Title: RAB27B (small monomeric GTPase), Sus scrofa [A0A286ZTH5]

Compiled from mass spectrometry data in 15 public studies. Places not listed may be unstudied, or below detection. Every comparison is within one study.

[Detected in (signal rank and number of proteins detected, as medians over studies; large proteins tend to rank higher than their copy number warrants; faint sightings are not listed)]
* stomach fundus | no. 180 of 2400 (1 study)
* stomach pylorus | no. 310 of 3000 (1 study)
* pituitary gland | no. 660 of 6400 (1 study)
* pancreas | no. 1200 of 6500 (2 studies, 970 to 1400)
* bladder urothelium | no. 320 of 490 (1 study)
* breast | no. 870 of 2200 (1 study)
* cecum | no. 1100 of 3500 (1 study)
* duodenum | no. 1200 of 3500 (1 study)
* artery | no. 940 of 2100 (1 study)
* distal colon | no. 1200 of 3200 (1 study)
* pancreatic ductal organoids | no. 2100 of 8300 (1 study)
* jejunum | no. 1400 of 3500 (1 study)
* proximal colon | no. 1600 of 3500 (1 study)
* vocal fold | no. 1100 of 1600 (1 study)
* caudate nucleus | no. 2300 of 5100 (1 study)
* ileum | no. 1900 of 3300 (1 study)
* granulosa cells | no. 2000 of 3700 (2 studies, 1900 to 2200)
* liver | no. 2500 of 5600 (1 study)
* cerebral cortex | no. 2700 of 4600 (1 study)
* lung | no. 3100 of 6100 (1 study)
* anterior pituitary cells | no. 3400 of 6400 (1 study)

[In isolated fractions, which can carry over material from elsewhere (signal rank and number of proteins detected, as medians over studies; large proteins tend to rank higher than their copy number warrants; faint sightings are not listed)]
* breast, decellularized extracellular matrix | no. 70 of 1300 (1 study)
* gastric parietal cells, tubulovesicles | no. 120 of 2400 (1 study)
* gastric parietal cells, stimulation-associated vesicles | no. 170 of 2400 (1 study)
* artery, decellularized extracellular matrix | no. 270 of 2400 (1 study)